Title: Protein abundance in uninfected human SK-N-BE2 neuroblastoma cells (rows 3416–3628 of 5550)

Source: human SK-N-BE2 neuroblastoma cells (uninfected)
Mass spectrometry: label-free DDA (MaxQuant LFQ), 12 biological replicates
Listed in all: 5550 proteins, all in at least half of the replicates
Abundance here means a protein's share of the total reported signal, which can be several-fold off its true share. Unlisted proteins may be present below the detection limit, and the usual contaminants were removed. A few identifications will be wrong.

RAB3D Ras-related protein Rab-3D [O95716] — 22 ppm, detected in 11 of 12
PEX14 Peroxisomal membrane protein PEX14 [O75381] — 22 ppm
ATF7IP Activating transcription factor 7-interacting protein 1 [Q6VMQ6] — 22 ppm
POLD3 DNA polymerase delta subunit 3 [Q15054] — 22 ppm
NFYC Nuclear transcription factor Y subunit gamma [Q13952] — 22 ppm
STX12 Syntaxin-12 [Q86Y82] — 22 ppm
MANEAL Glycoprotein endo-alpha-1,2-mannosidase-like protein [Q5VSG8] — 22 ppm, detected in 11 of 12
BAIAP2 BAR/IMD domain-containing adapter protein 2 [Q9UQB8] — 22 ppm
ACP2 Lysosomal acid phosphatase [P11117] — 22 ppm
FCHSD2 F-BAR and double SH3 domains protein 2 [O94868] — 22 ppm
CDKN2C Cyclin-dependent kinase 4 inhibitor C [P42773] — 22 ppm
TBX3 T-box transcription factor TBX3 [O15119] — 22 ppm
MCM10 Protein MCM10 homolog [Q7L590] — 22 ppm
TCF25 Ribosome quality control complex subunit TCF25 [Q9BQ70] — 22 ppm
LAMTOR2 Ragulator complex protein LAMTOR2 [Q9Y2Q5] — 22 ppm
AAR2 Protein AAR2 homolog [Q9Y312] — 22 ppm
TIPIN TIMELESS-interacting protein [Q9BVW5] — 22 ppm, detected in 11 of 12
COX15 Heme A synthase COX15 [Q7KZN9] — 22 ppm
JMJD1C Probable JmjC domain-containing histone demethylation protein 2C [Q15652] — 22 ppm
TMEM41B Transmembrane protein 41B [Q5BJD5] — 22 ppm
AKT1 RAC-alpha serine/threonine-protein kinase [P31749] — 22 ppm
NDUFB7 NADH dehydrogenase [ubiquinone] 1 beta subcomplex subunit 7 [P17568] — 22 ppm
MED23 Mediator of RNA polymerase II transcription subunit 23 [Q9ULK4] — 22 ppm
GET4 Golgi to ER traffic protein 4 homolog [Q7L5D6] — 22 ppm
REPS1 RalBP1-associated Eps domain-containing protein 1 [Q96D71] — 22 ppm
VWA8 von Willebrand factor A domain-containing protein 8 [A3KMH1] — 22 ppm
EZH2 Histone-lysine N-methyltransferase EZH2 [Q15910] — 22 ppm
TAF10 Transcription initiation factor TFIID subunit 10 [Q12962] — 22 ppm
RSL24D1 Probable ribosome biogenesis protein RLP24 [Q9UHA3] — 22 ppm
XRCC4 DNA repair protein XRCC4 [Q13426] — 22 ppm
CEPT1 Choline/ethanolaminephosphotransferase 1 [Q9Y6K0] — 22 ppm
ODR4 Protein odr-4 homolog [Q5SWX8] — 22 ppm
BABAM1 BRISC and BRCA1-A complex member 1 [Q9NWV8] — 22 ppm
FANCD2 Fanconi anemia group D2 protein [Q9BXW9] — 22 ppm
IGSF3 Immunoglobulin superfamily member 3 [O75054] — 22 ppm
SYNM Synemin [O15061] — 22 ppm
TASOR2 Protein TASOR 2 [Q5VWN6] — 22 ppm
SLC35A4 SLC35A4 upstream open reading frame protein [L0R6Q1] — 22 ppm
ADD3 Gamma-adducin [Q9UEY8] — 22 ppm
MTIF2 Translation initiation factor IF-2, mitochondrial [P46199] — 22 ppm
SRFBP1 Serum response factor-binding protein 1 [Q8NEF9] — 22 ppm
PML Protein PML [P29590] — 22 ppm
SLC35B2 Adenosine 3'-phospho 5'-phosphosulfate transporter 1 [Q8TB61] — 22 ppm
NUF2 Kinetochore protein Nuf2 [Q9BZD4] — 21 ppm
POLR2L DNA-directed RNA polymerases I, II, and III subunit RPABC5 [P62875] — 21 ppm, detected in 10 of 12
RABGGTA Geranylgeranyl transferase type-2 subunit alpha [Q92696] — 21 ppm, detected in 11 of 12
IFT25 Intraflagellar transport protein 25 homolog [Q9Y547] — 21 ppm
TOP3A DNA topoisomerase 3-alpha [Q13472] — 21 ppm
RABL3 Rab-like protein 3 [Q5HYI8] — 21 ppm
TMEM209 Transmembrane protein 209 [Q96SK2] — 21 ppm
DCLK1 Serine/threonine-protein kinase DCLK1 [O15075] — 21 ppm
DPH2 2-(3-amino-3-carboxypropyl)histidine synthase subunit 2 [Q9BQC3] — 21 ppm
FAR1 Fatty acyl-CoA reductase 1 [Q8WVX9] — 21 ppm
SNX4 Sorting nexin-4 [O95219] — 21 ppm
UBR1 E3 ubiquitin-protein ligase UBR1 [Q8IWV7] — 21 ppm
TFCP2 Alpha-globin transcription factor CP2 [Q12800] — 21 ppm
ELOVL5 Very long chain fatty acid elongase 5 [Q9NYP7] — 21 ppm, detected in 11 of 12
ORC5 Origin recognition complex subunit 5 [O43913] — 21 ppm
EFL1 Elongation factor-like GTPase 1 [Q7Z2Z2] — 21 ppm
SNAPIN SNARE-associated protein Snapin [O95295] — 21 ppm
POGLUT3 Protein O-glucosyltransferase 3 [Q7Z4H8] — 21 ppm
PDXK Pyridoxal kinase [O00764] — 21 ppm
GGA1 ADP-ribosylation factor-binding protein GGA1 [Q9UJY5] — 21 ppm
CCDC43 Coiled-coil domain-containing protein 43 [Q96MW1] — 21 ppm
RBM4B RNA-binding protein 4B [Q9BQ04] — 21 ppm
CHMP1A Charged multivesicular body protein 1a [Q9HD42] — 21 ppm, detected in 11 of 12
PCYT1A Choline-phosphate cytidylyltransferase A [P49585] — 21 ppm
ANAPC5 Anaphase-promoting complex subunit 5 [Q9UJX4] — 21 ppm
LGALSL Galectin-related protein [Q3ZCW2] — 21 ppm
OSBPL9 Oxysterol-binding protein-related protein 9 [Q96SU4] — 21 ppm
TRAPPC3 Trafficking protein particle complex subunit 3 [O43617] — 21 ppm
POLG DNA polymerase subunit gamma-1 [P54098] — 21 ppm
ARMCX3 Armadillo repeat-containing X-linked protein 3 [Q9UH62] — 21 ppm
MAP2K7 Dual specificity mitogen-activated protein kinase kinase 7 [O14733] — 21 ppm
ATRIP ATR-interacting protein [Q8WXE1] — 21 ppm, detected in 9 of 12
KDM1B Lysine-specific histone demethylase 2 [Q8NB78] — 21 ppm
ATG4B Cysteine protease ATG4B [Q9Y4P1] — 21 ppm
SUPT4H1 Transcription elongation factor SPT4 [P63272] — 21 ppm, detected in 11 of 12
MIDEAS Mitotic deacetylase-associated SANT domain protein [Q6PJG2] — 21 ppm
MRPS12 Small ribosomal subunit protein uS12m [O15235] — 21 ppm
CDC34 Ubiquitin-conjugating enzyme E2 R1 [P49427] — 21 ppm
ATP7A Copper-transporting ATPase 1 [Q04656] — 21 ppm
PALLD Palladin [Q8WX93] — 21 ppm
ELP2 Elongator complex protein 2 [Q6IA86] — 21 ppm
MRPS33 Small ribosomal subunit protein mS33 [Q9Y291] — 21 ppm
KBTBD11 Kelch repeat and BTB domain-containing protein 11 [O94819] — 21 ppm
GGCX Vitamin K-dependent gamma-carboxylase [P38435] — 21 ppm
PRRX2 Paired mesoderm homeobox protein 2 [Q99811] — 21 ppm
MPG DNA-3-methyladenine glycosylase [P29372] — 21 ppm
PHRF1 PHD and RING finger domain-containing protein 1 [Q9P1Y6] — 21 ppm
ROBO2 Roundabout guidance receptor 2 [R4GMM8] — 21 ppm
GOLPH3 Golgi phosphoprotein 3 [Q9H4A6] — 21 ppm, detected in 11 of 12
VPS13A Intermembrane lipid transfer protein VPS13A [Q96RL7] — 21 ppm
MAB21L1 Putative nucleotidyltransferase MAB21L1 [Q13394] — 21 ppm
GNG2 Guanine nucleotide-binding protein G(I)/G(S)/G(O) subunit gamma-2 [P59768] — 20 ppm
ADPGK ADP-dependent glucokinase [Q9BRR6] — 20 ppm
SNAP29 Synaptosomal-associated protein 29 [O95721] — 20 ppm
TBC1D4 TBC1 domain family member 4 [O60343] — 20 ppm
AP2S1 AP-2 complex subunit sigma [P53680] — 20 ppm
HOXC4 Homeobox protein Hox-C4 [P09017] — 20 ppm
CHMP6 Charged multivesicular body protein 6 [Q96FZ7] — 20 ppm
SHMT1 Serine hydroxymethyltransferase, cytosolic [P34896] — 20 ppm
NADK2 NAD kinase 2, mitochondrial [Q4G0N4] — 20 ppm
LNPEP Leucyl-cystinyl aminopeptidase [Q9UIQ6] — 20 ppm
SETDB1 Histone-lysine N-methyltransferase SETDB1 [Q15047] — 20 ppm
PSMF1 Proteasome inhibitor PI31 subunit [Q92530] — 20 ppm
POLR2J/POLR2J2/POLR2J3 DNA-directed RNA polymerase II subunit RPB11-a [P52435] — 20 ppm
EXOC8 Exocyst complex component 8 [Q8IYI6] — 20 ppm
GOLM1 Golgi membrane protein 1 [Q8NBJ4] — 20 ppm
GTF2E1 General transcription factor IIE subunit 1 [P29083] — 20 ppm
PPM1F Protein phosphatase 1F [P49593] — 20 ppm
EML5 Echinoderm microtubule-associated protein-like 5 [Q05BV3] — 20 ppm
MRPL34 Large ribosomal subunit protein bL34m [Q9BQ48] — 20 ppm
SIN3B Paired amphipathic helix protein Sin3b [O75182] — 20 ppm
DNAJC3 DnaJ homolog subfamily C member 3 [Q13217] — 20 ppm
TMEM14C Transmembrane protein 14C [Q9P0S9] — 20 ppm, detected in 10 of 12
ZNF292 Zinc finger protein 292 [O60281] — 20 ppm
ARHGEF7 Rho guanine nucleotide exchange factor 7 [Q14155] — 20 ppm
ADGRL2 Adhesion G protein-coupled receptor L2 [O95490] — 20 ppm
PTGFRN Prostaglandin F2 receptor negative regulator [Q9P2B2] — 20 ppm
PRKCI Protein kinase C iota type [P41743] — 20 ppm
LRSAM1 E3 ubiquitin-protein ligase LRSAM1 [Q6UWE0] — 20 ppm
RBM42 RNA-binding protein 42 [Q9BTD8] — 20 ppm
SQSTM1 Sequestosome-1 [Q13501] — 20 ppm
CTTNBP2NL CTTNBP2 N-terminal-like protein [Q9P2B4] — 20 ppm
CHGB Secretogranin-1 [P05060] — 20 ppm
PCIF1 mRNA (2'-O-methyladenosine-N(6)-)-methyltransferase [Q9H4Z3] — 20 ppm
SPARC SPARC [P09486] — 20 ppm, detected in 11 of 12
UBL4A Ubiquitin-like protein 4A [P11441] — 20 ppm
FXYD6 FXYD domain-containing ion transport regulator 6 [Q9H0Q3] — 20 ppm
PALD1 Paladin [Q9ULE6] — 20 ppm
NRBP1 Nuclear receptor-binding protein [Q9UHY1] — 20 ppm
SLC39A14 Metal cation symporter ZIP14 [Q15043] — 20 ppm, detected in 10 of 12
OTUD6B Deubiquitinase OTUD6B [Q8N6M0] — 20 ppm
DSN1 Kinetochore-associated protein DSN1 homolog [Q9H410] — 20 ppm
PPIL2 RING-type E3 ubiquitin-protein ligase PPIL2 [Q13356] — 20 ppm
SS18 Protein SSXT [Q15532] — 20 ppm
TBC1D23 TBC1 domain family member 23 [Q9NUY8] — 20 ppm
STX5 Syntaxin-5 [Q13190] — 20 ppm
PIP5K1A Phosphatidylinositol 4-phosphate 5-kinase type-1 alpha [Q99755] — 20 ppm
NIBAN2 Protein Niban 2 [Q96TA1] — 20 ppm
LTV1 Protein LTV1 homolog [Q96GA3] — 20 ppm
PHF2 Lysine-specific demethylase PHF2 [O75151] — 20 ppm
DDX3Y ATP-dependent RNA helicase DDX3Y [O15523] — 20 ppm
VPS16 Vacuolar protein sorting-associated protein 16 homolog [Q9H269] — 20 ppm
USP8 Ubiquitin carboxyl-terminal hydrolase 8 [P40818] — 20 ppm
NDC80 Kinetochore protein NDC80 homolog [O14777] — 20 ppm
ANKRD44 Serine/threonine-protein phosphatase 6 regulatory ankyrin repeat subunit B [Q8N8A2] — 20 ppm
RBMX2 RNA-binding motif protein, X-linked 2 [Q9Y388] — 20 ppm
MEMO1 Protein MEMO1 [Q9Y316] — 20 ppm, detected in 11 of 12
JAM3 Junctional adhesion molecule C [Q9BX67] — 20 ppm
CBFA2T2 Protein CBFA2T2 [O43439] — 20 ppm
TBC1D10B TBC1 domain family member 10B [Q4KMP7] — 20 ppm
SUDS3 Sin3 histone deacetylase corepressor complex component SDS3 [Q9H7L9] — 20 ppm
HDAC1 Histone deacetylase 1 [Q13547] — 20 ppm
CERT1 Ceramide transfer protein [Q9Y5P4] — 20 ppm
CDCA5 Sororin [Q96FF9] — 20 ppm
FNBP1L Formin-binding protein 1-like [Q5T0N5] — 20 ppm
NAPB Beta-soluble NSF attachment protein [Q9H115] — 20 ppm
MRPL42 Large ribosomal subunit protein mL42 [Q9Y6G3] — 20 ppm
TMEM132A Transmembrane protein 132A [Q24JP5] — 19 ppm
LIMD2 LIM domain-containing protein 2 [Q9BT23] — 19 ppm
ABHD11 sn-1-specific diacylglycerol lipase ABHD11 [Q8NFV4] — 19 ppm
ELMO1 Engulfment and cell motility protein 1 [Q92556] — 19 ppm
PRKAG1 5'-AMP-activated protein kinase subunit gamma-1 [P54619] — 19 ppm
ZNF346 Zinc finger protein 346 [Q9UL40] — 19 ppm
PRPS2 Ribose-phosphate pyrophosphokinase 2 [P11908] — 19 ppm
NUDT16 U8 snoRNA-decapping enzyme [Q96DE0] — 19 ppm, detected in 10 of 12
DCK Deoxycytidine kinase [P27707] — 19 ppm
KIF20B Kinesin-like protein KIF20B [Q96Q89] — 19 ppm
PKN1 Serine/threonine-protein kinase N1 [Q16512] — 19 ppm
WIPF1 WAS/WASL-interacting protein family member 1 [O43516] — 19 ppm
NQO1 NAD(P)H dehydrogenase [quinone] 1 [P15559] — 19 ppm, detected in 11 of 12
H2BC13 Histone H2B type 1-L [Q99880] — 19 ppm, detected in 11 of 12
PTPN23 Tyrosine-protein phosphatase non-receptor type 23 [Q9H3S7] — 19 ppm
TMTC3 Protein O-mannosyl-transferase TMTC3 [Q6ZXV5] — 19 ppm
SEZ6L2 Seizure 6-like protein 2 [Q6UXD5] — 19 ppm
NFRKB Nuclear factor related to kappa-B-binding protein [Q6P4R8] — 19 ppm
C11orf54 Ester hydrolase C11orf54 [Q9H0W9] — 19 ppm
SRGAP2 SLIT-ROBO Rho GTPase-activating protein 2 [O75044] — 19 ppm
RPS19BP1 Active regulator of SIRT1 [Q86WX3] — 19 ppm
SETD1A Histone-lysine N-methyltransferase SETD1A [O15047] — 19 ppm
SWAP70 Switch-associated protein 70 [Q9UH65] — 19 ppm
CDCA2 Cell division cycle-associated protein 2 [Q69YH5] — 19 ppm
MT-ND4 NADH-ubiquinone oxidoreductase chain 4 [P03905] — 19 ppm
SPOUT1 28S rRNA (uridine-N(3))-methyltransferase [Q5T280] — 19 ppm
SEL1L Protein sel-1 homolog 1 [Q9UBV2] — 19 ppm
ACAD10 Acyl-CoA dehydrogenase family member 10 [Q6JQN1] — 19 ppm
APPL1 DCC-interacting protein 13-alpha [Q9UKG1] — 19 ppm
TLK2 Serine/threonine-protein kinase tousled-like 2 [Q86UE8] — 19 ppm
ACYP1 Acylphosphatase-1 [P07311] — 19 ppm
SEPTIN10 Septin-10 [Q9P0V9] — 19 ppm
ACTR1B Beta-centractin [P42025] — 19 ppm
PODXL2 Podocalyxin-like protein 2 [Q9NZ53] — 19 ppm
MELTF Melanotransferrin [P08582] — 19 ppm
RRAGC Ras-related GTP-binding protein C [Q9HB90] — 19 ppm
ALDH6A1 Methylmalonate-semialdehyde/malonate-semialdehyde dehydrogenase [acylating], mitochondrial [Q02252] — 19 ppm
H0YC42 Tumor protein D52 — 19 ppm, detected in 11 of 12
CHTF18 Chromosome transmission fidelity protein 18 homolog [Q8WVB6] — 19 ppm
KATNB1 Katanin p80 WD40 repeat-containing subunit B1 [Q9BVA0] — 19 ppm
PPM1B Protein phosphatase 1B [O75688] — 19 ppm
HAUS6 HAUS augmin-like complex subunit 6 [Q7Z4H7] — 19 ppm
TRIP4 Activating signal cointegrator 1 [Q15650] — 19 ppm
SLC1A5 Neutral amino acid transporter B(0) [Q15758] — 19 ppm, detected in 11 of 12
ZNF280D Zinc finger protein 280D [Q6N043] — 19 ppm
POLR2D DNA-directed RNA polymerase II subunit RPB4 [O15514] — 19 ppm
CENPC Centromere protein C [Q03188] — 19 ppm
TTC28 Tetratricopeptide repeat protein 28 [Q96AY4] — 19 ppm
VAMP4 Vesicle-associated membrane protein 4 [O75379] — 19 ppm
SPAST Spastin [Q9UBP0] — 19 ppm
SLC12A2 Solute carrier family 12 member 2 [P55011] — 19 ppm
LRRC20 Leucine-rich repeat-containing protein 20 [Q8TCA0] — 19 ppm
TBPL1 TATA box-binding protein-like 1 [P62380] — 19 ppm, detected in 11 of 12